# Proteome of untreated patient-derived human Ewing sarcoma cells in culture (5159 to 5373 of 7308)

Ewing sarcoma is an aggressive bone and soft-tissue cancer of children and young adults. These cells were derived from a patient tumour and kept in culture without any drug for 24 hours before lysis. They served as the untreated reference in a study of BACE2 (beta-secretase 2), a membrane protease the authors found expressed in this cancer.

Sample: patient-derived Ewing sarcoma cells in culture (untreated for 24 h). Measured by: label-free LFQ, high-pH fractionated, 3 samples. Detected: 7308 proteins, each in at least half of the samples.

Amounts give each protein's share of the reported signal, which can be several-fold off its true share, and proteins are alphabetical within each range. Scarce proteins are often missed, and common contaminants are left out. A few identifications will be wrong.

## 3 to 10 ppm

| gene | accession | name |
| --- | --- | --- |
| ABHD17C | Q6PCB6 | Alpha/beta hydrolase domain-containing protein 17C |
| ACYP2 | P14621 | Acylphosphatase-2 |
| AFTPH | Q6ULP2 | Aftiphilin |
| ANGEL2 | Q5VTE6 | Protein angel homolog 2 |
| ANKRD39 | Q53RE8 | Ankyrin repeat domain-containing protein 39 |
| AP5B1 | Q2VPB7 | AP-5 complex subunit beta-1 |
| APOLD1 | Q96LR9 | Apolipoprotein L domain-containing protein 1 |
| ARIH2 | O95376 | E3 ubiquitin-protein ligase ARIH2 |
| AS3MT | Q9HBK9 | Arsenite methyltransferase |
| ATAD1 | Q8NBU5 | Outer mitochondrial transmembrane helix translocase |
| ATP1B1 | P05026 | Sodium/potassium-transporting ATPase subunit beta-1 |
| BAD | Q92934 | Bcl2-associated agonist of cell death |
| BBS9 | Q3SYG4 | Protein PTHB1 |
| BCL10 | O95999 | B-cell lymphoma/leukemia 10 |
| BCO2 | Q9BYV7 | Carotenoid-cleaving dioxygenase, mitochondrial |
| BLOC1S1 | P78537 | Biogenesis of lysosome-related organelles complex 1 subunit 1 |
| BLTP2 | Q14667 | Bridge-like lipid transfer protein family member 2 |
| BLTP3B | A0JNW5 | Bridge-like lipid transfer protein family member 3B |
| BOD1 | Q96IK1 | Biorientation of chromosomes in cell division protein 1 |
| BRD1 | O95696 | Bromodomain-containing protein 1 |
| BRIP1 | Q9BX63 | Fanconi anemia group J protein |
| BSCL2 | Q96G97 | Seipin |
| CAMK1D | Q8IU85 | Calcium/calmodulin-dependent protein kinase type 1D |
| CASP9 | P55211 | Caspase-9 |
| CBLL1 | Q75N03 | E3 ubiquitin-protein ligase Hakai |
| CCDC86 | Q9H6F5 | Coiled-coil domain-containing protein 86 |
| CCDC92 | Q53HC0 | Coiled-coil domain-containing protein 92 |
| CD99L2 | Q8TCZ2 | CD99 antigen-like protein 2 |
| CDC34 | P49427 | Ubiquitin-conjugating enzyme E2 R1 |
| CDC45 | O75419 | Cell division control protein 45 homolog |
| CDH17 | Q12864 | Cadherin-17 |
| CDK17 | Q00537 | Cyclin-dependent kinase 17 |
| CEACAM20 | Q6UY09 | Cell adhesion molecule CEACAM20 |
| CENATAC | Q86UT8 | Centrosomal AT-AC splicing factor |
| CHN1 | P15882 | N-chimaerin |
| CHPF2 | Q9P2E5 | Chondroitin sulfate glucuronyltransferase |
| CHSY1 | Q86X52 | Chondroitin sulfate synthase 1 |
| CLCN5 | P51795 | H(+)/Cl(-) exchange transporter 5 |
| CLP1 | Q92989 | Polyribonucleotide 5'-hydroxyl-kinase Clp1 |
| CLPTM1L | Q96KA5 | Lipid scramblase CLPTM1L |
| COL5A2 | P05997 | Collagen alpha-2(V) chain |
| COMMD5 | Q9GZQ3 | COMM domain-containing protein 5 |
| COPRS | Q9NQ92 | Coordinator of PRMT5 and differentiation stimulator |
| COQ8B | Q96D53 | Atypical kinase COQ8B, mitochondrial |
| CST3 | P01034 | Cystatin-C |
| CYTH1 | Q15438 | Cytohesin-1 |
| DENND1A | Q8TEH3 | DENN domain-containing protein 1A |
| DEPDC1 | Q5TB30 | DEP domain-containing protein 1A |
| DGCR8 | Q8WYQ5 | Microprocessor complex subunit DGCR8 |
| DOCK11 | Q5JSL3 | Dedicator of cytokinesis protein 11 |
| EDNRA | P25101 | Endothelin-1 receptor |
| EHD2 | Q9NZN4 | EH domain-containing protein 2 |
| ENPP4 | Q9Y6X5 | Bis(5'-adenosyl)-triphosphatase ENPP4 |
| ERBB2 | P04626 | Receptor tyrosine-protein kinase erbB-2 |
| ERCC1 | P07992 | DNA excision repair protein ERCC-1 |
| EYA3 | Q99504 | Protein phosphatase EYA3 |
| FAH | P16930 | Fumarylacetoacetase |
| FAM110A | Q9BQ89 | Protein FAM110A |
| FARS2 | O95363 | Phenylalanine--tRNA ligase, mitochondrial |
| FAT3 | Q8TDW7 | Protocadherin Fat 3 |
| FBXL20 | Q96IG2 | F-box/LRR-repeat protein 20 |
| FBXO6 | Q9NRD1 | F-box only protein 6 |
| FCF1 | Q9Y324 | rRNA-processing protein FCF1 homolog |
| FER | P16591 | Tyrosine-protein kinase Fer |
| FIG4 | Q92562 | Polyphosphoinositide phosphatase |
| FKRP | Q9H9S5 | Ribitol 5-phosphate transferase FKRP |
| GARRE1 | O15063 | Granule associated Rac and RHOG effector protein 1 |
| GCA | P28676 | Grancalcin |
| GPALPP1 | Q8IXQ4 | GPALPP motifs-containing protein 1 |
| GPATCH4 | Q5T3I0 | G patch domain-containing protein 4 |
| GTPBP2 | Q9BX10 | GTP-binding protein 2 |
| H0YC42 | H0YC42 | Tumor protein D52 |
| HDDC3 | Q8N4P3 | Guanosine-3',5'-bis(diphosphate) 3'-pyrophosphohydrolase MESH1 |
| HEBP2 | Q9Y5Z4 | Heme-binding protein 2 |
| HOOK2 | Q96ED9 | Protein Hook homolog 2 |
| HPDL | Q96IR7 | 4-hydroxyphenylpyruvate dioxygenase-like protein |
| HSD17B7 | P56937 | 3-keto-steroid reductase/17-beta-hydroxysteroid dehydrogenase 7 |
| IFT70B | Q8N4P2 | Intraflagellar transport protein 70B |
| INIP | Q9NRY2 | SOSS complex subunit C |
| INPP4A | Q96PE3 | Inositol polyphosphate-4-phosphatase type I A |
| IVNS1ABP | Q9Y6Y0 | Influenza virus NS1A-binding protein |
| JMY | Q8N9B5 | Junction-mediating and -regulatory protein |
| KAT8 | Q9H7Z6 | Histone acetyltransferase KAT8 |
| KCNAB2 | Q13303 | Voltage-gated potassium channel subunit beta-2 |
| KCTD5 | Q9NXV2 | BTB/POZ domain-containing protein KCTD5 |
| KIF5A | Q12840 | Kinesin heavy chain isoform 5A |
| KLHDC4 | Q8TBB5 | Kelch domain-containing protein 4 |
| KLHL11 | Q9NVR0 | Kelch-like protein 11 |
| KPTN | Q9Y664 | KICSTOR complex protein kaptin |
| KRAS | P01116 | GTPase KRas |
| LCMT2 | O60294 | tRNA wybutosine-synthesizing protein 4 |
| LMBRD2 | Q68DH5 | G-protein coupled receptor-associated protein LMBRD2 |
| LRRFIP2 | Q9Y608 | Leucine-rich repeat flightless-interacting protein 2 |
| LYN | P07948 | Tyrosine-protein kinase Lyn |
| LZTS1 | Q9Y250 | Leucine zipper putative tumor suppressor 1 |
| MAP2K7 | O14733 | Dual specificity mitogen-activated protein kinase kinase 7 |
| MAP9 | Q49MG5 | Microtubule-associated protein 9 |
| MCUR1 | Q96AQ8 | Mitochondrial calcium uniporter regulator 1 |
| MED20 | Q9H944 | Mediator of RNA polymerase II transcription subunit 20 |
| MIDEAS | Q6PJG2 | Mitotic deacetylase-associated SANT domain protein |
| MMACHC | Q9Y4U1 | Cyanocobalamin reductase / alkylcobalamin dealkylase |
| MMADHC | Q9H3L0 | Cobalamin trafficking protein CblD |
| MNAT1 | P51948 | CDK-activating kinase assembly factor MAT1 |
| MOCS2 | O96007 | Molybdopterin synthase catalytic subunit |
| MORF4L2 | Q15014 | Mortality factor 4-like protein 2 |
| MPHOSPH8 | Q99549 | M-phase phosphoprotein 8 |
| MRPL40 | Q9NQ50 | Large ribosomal subunit protein mL40 |
| MRPS31 | Q92665 | Small ribosomal subunit protein mS31 |
| MTG1 | Q9BT17 | Mitochondrial ribosome-associated GTPase 1 |
| MTIF3 | Q9H2K0 | Translation initiation factor IF-3, mitochondrial |
| NAA20 | P61599 | N-alpha-acetyltransferase 20 |
| NAB1 | Q13506 | NGFI-A-binding protein 1 |
| NDUFAF7 | Q7L592 | Protein arginine methyltransferase NDUFAF7, mitochondrial |
| NEIL2 | Q969S2 | Endonuclease 8-like 2 |
| NFKBIE | O00221 | NF-kappa-B inhibitor epsilon |
| NOL8 | Q76FK4 | Nucleolar protein 8 |
| NOMO1 | Q15155 | BOS complex subunit NOMO1 |
| NTAN1 | Q96AB6 | Protein N-terminal asparagine amidohydrolase |
| OASL | Q15646 | 2'-5'-oligoadenylate synthase-like protein |
| OCLN | Q16625 | Occludin |
| OPLAH | O14841 | 5-oxoprolinase |
| ORAI1 | Q96D31 | Calcium release-activated calcium channel protein 1 |
| OSMR | Q99650 | Oncostatin-M-specific receptor subunit beta |
| OTUD5 | Q96G74 | OTU domain-containing protein 5 |
| PACS1 | Q6VY07 | Phosphofurin acidic cluster sorting protein 1 |
| PARS2 | Q7L3T8 | Probable proline--tRNA ligase, mitochondrial |
| PDF | Q9HBH1 | Peptide deformylase, mitochondrial |
| PGPEP1 | Q9NXJ5 | Pyroglutamyl-peptidase 1 |
| PHF12 | Q96QT6 | PHD finger protein 12 |
| PHYH | O14832 | Phytanoyl-CoA dioxygenase, peroxisomal |
| PIBF1 | Q8WXW3 | Progesterone-induced-blocking factor 1 |
| PLA2G6 | O60733 | 85/88 kDa calcium-independent phospholipase A2 |
| PLEKHA2 | Q9HB19 | Pleckstrin homology domain-containing family A member 2 |
| PNPLA8 | Q9NP80 | Calcium-independent phospholipase A2-gamma |
| POLB | P06746 | DNA polymerase beta |
| POLR3F | Q9H1D9 | DNA-directed RNA polymerase III subunit RPC6 |
| PTGR2 | Q8N8N7 | Prostaglandin reductase 2 |
| PTGS2 | P35354 | Prostaglandin G/H synthase 2 |
| PTRH1 | Q86Y79 | Peptidyl-tRNA hydrolase |
| PWWP2A | Q96N64 | PWWP domain-containing protein 2A |
| QSER1 | Q2KHR3 | Glutamine and serine-rich protein 1 |
| RANBP6 | O60518 | Ran-binding protein 6 |
| RAP2C | Q9Y3L5 | Ras-related protein Rap-2c |
| RBPJ | Q06330 | Recombining binding protein suppressor of hairless |
| RMDN2 | Q96LZ7 | Regulator of microtubule dynamics protein 2 |
| RNF141 | Q8WVD5 | RING finger protein 141 |
| RNF25 | Q96BH1 | E3 ubiquitin-protein ligase RNF25 |
| ROMO1 | P60602 | Reactive oxygen species modulator 1 |
| RPS6KB1 | P23443 | Ribosomal protein S6 kinase beta-1 |
| RSBN1L | Q6PCB5 | Lysine-specific demethylase RSBN1L |
| RUSF1 | Q96GQ5 | RUS family member 1 |
| SACS | Q9NZJ4 | Sacsin |
| SCAF1 | Q9H7N4 | Splicing factor, arginine/serine-rich 19 |
| SECISBP2L | Q93073 | Selenocysteine insertion sequence-binding protein 2-like |
| SELENOO | Q9BVL4 | Protein adenylyltransferase SelO, mitochondrial |
| SENP3 | Q9H4L4 | Sentrin-specific protease 3 |
| SETD1A | O15047 | Histone-lysine N-methyltransferase SETD1A |
| SETX | Q7Z333 | Probable helicase senataxin |
| SH2B3 | Q9UQQ2 | SH2B adapter protein 3 |
| SIRT2 | Q8IXJ6 | NAD-dependent protein deacetylase sirtuin-2 |
| SLC15A4 | Q8N697 | Solute carrier family 15 member 4 |
| SLC17A8 | Q8NDX2 | Vesicular glutamate transporter 3 |
| SLC33A1 | O00400 | Acetyl-coenzyme A transporter 1 |
| SLC35G2 | Q8TBE7 | Solute carrier family 35 member G2 |
| SLC4A8 | Q2Y0W8 | Electroneutral sodium bicarbonate exchanger 1 |
| SLC7A11 | Q9UPY5 | Cystine/glutamate transporter |
| SLC7A2 | P52569 | Cationic amino acid transporter 2 |
| SMG7 | Q92540 | Nonsense-mediated mRNA decay factor SMG7 |
| SMIM12 | Q96EX1 | Small integral membrane protein 12 |
| SMIM20 | Q8N5G0 | Small integral membrane protein 20 |
| SNX30 | Q5VWJ9 | Sorting nexin-30 |
| STARD3NL | O95772 | STARD3 N-terminal-like protein |
| STK38L | Q9Y2H1 | Serine/threonine-protein kinase 38-like |
| SUMO3 | P55854 | Small ubiquitin-related modifier 3 |
| SUOX | P51687 | Sulfite oxidase, mitochondrial |
| TBPL1 | P62380 | TATA box-binding protein-like 1 |
| TFE3 | P19532 | Transcription factor E3 |
| THAP12 | O43422 | 52 kDa repressor of the inhibitor of the protein kinase |
| TIMM10B | Q9Y5J6 | Mitochondrial import inner membrane translocase subunit Tim10 B |
| TIMP2 | P16035 | Metalloproteinase inhibitor 2 |
| TK2 | O00142 | Thymidine kinase 2, mitochondrial |
| TLR3 | O15455 | Toll-like receptor 3 |
| TMEM68 | Q96MH6 | DGAT1/2-independent enzyme synthesizing storage lipids |
| TNFRSF1A | P19438 | Tumor necrosis factor receptor superfamily member 1A |
| TOP3B | O95985 | DNA topoisomerase 3-beta-1 |
| TOR3A | Q9H497 | Torsin-3A |
| TRAF6 | Q9Y4K3 | TNF receptor-associated factor 6 |
| TRAPPC1 | Q9Y5R8 | Trafficking protein particle complex subunit 1 |
| TRAPPC2B/TRAPPC2 | P0DI82 | Trafficking protein particle complex subunit 2B |
| TRIM27 | P14373 | Zinc finger protein RFP |
| TRPT1 | Q86TN4 | tRNA 2'-phosphotransferase 1 |
| TSEN34 | Q9BSV6 | tRNA-splicing endonuclease subunit Sen34 |
| TTC17 | Q96AE7 | Tetratricopeptide repeat protein 17 |
| TTC19 | Q6DKK2 | Tetratricopeptide repeat protein 19, mitochondrial |
| TUT1 | Q9H6E5 | Speckle targeted PIP5K1A-regulated poly(A) polymerase |
| UBAP1 | Q9NZ09 | Ubiquitin-associated protein 1 |
| UIMC1 | Q96RL1 | BRCA1-A complex subunit RAP80 |
| ULBP1 | Q9BZM6 | UL16-binding protein 1 |
| ULK3 | Q6PHR2 | Serine/threonine-protein kinase ULK3 |
| URGCP | Q8TCY9 | Up-regulator of cell proliferation |
| USF2 | Q15853 | Upstream stimulatory factor 2 |
| UTP11 | Q9Y3A2 | Probable U3 small nucleolar RNA-associated protein 11 |
| WDTC1 | Q8N5D0 | WD and tetratricopeptide repeats protein 1 |
| WNK3 | Q9BYP7 | Serine/threonine-protein kinase WNK3 |
| WWC2 | Q6AWC2 | Protein WWC2 |
| XKR5 | Q6UX68 | XK-related protein 5 |
| ZC2HC1A | Q96GY0 | Zinc finger C2HC domain-containing protein 1A |
| ZFAND6 | Q6FIF0 | AN1-type zinc finger protein 6 |
| ZFYVE26 | Q68DK2 | Zinc finger FYVE domain-containing protein 26 |
| ZHX3 | Q9H4I2 | Zinc fingers and homeoboxes protein 3 |
| ZNF106 | Q9H2Y7 | Zinc finger protein 106 |
| ZNF148 | Q9UQR1 | Zinc finger protein 148 |
| ZNF292 | O60281 | Zinc finger protein 292 |
| ZNF346 | Q9UL40 | Zinc finger protein 346 |
| ZNF451 | Q9Y4E5 | E3 SUMO-protein ligase ZNF451 |